Title: Polar metabolites in SUCLA2-deficient versus control human fibroblasts after five days in low serum (HILIC, negative ion mode)

Skin fibroblasts from patients with recessive mutations in SUCLA2, the beta subunit of the mitochondrial succinyl-CoA ligase that turns succinyl-CoA into succinate in the TCA cycle, were compared with fibroblasts from age-matched patients who have other mitochondrial diseases. Both sets were kept for five days in low-serum medium, which stops them proliferating, before polar metabolites were extracted and measured by LC-MS.

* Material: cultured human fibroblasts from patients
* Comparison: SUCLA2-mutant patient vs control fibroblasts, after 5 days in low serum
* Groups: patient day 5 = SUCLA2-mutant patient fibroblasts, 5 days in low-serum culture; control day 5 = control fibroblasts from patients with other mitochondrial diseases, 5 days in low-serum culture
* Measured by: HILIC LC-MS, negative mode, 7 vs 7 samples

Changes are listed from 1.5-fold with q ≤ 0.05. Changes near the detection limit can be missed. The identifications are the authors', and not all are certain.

Of 174 compounds compared, none was higher and 3 lower in “patient day 5” than in “control day 5”.

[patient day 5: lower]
molecule	fold	consistent_replicates
N-Carbamoylaspartic acid	49-fold	7/7
Aspartic acid	2.7-fold	7/7
Fumaric acid	2.3-fold	7/7

The lower metabolites are linked to the TCA cycle and what it feeds: fumarate, aspartate, and N-carbamoylaspartate, an early intermediate of pyrimidine synthesis built from aspartate. The comparison group are not healthy cells but fibroblasts from people with other mitochondrial disorders.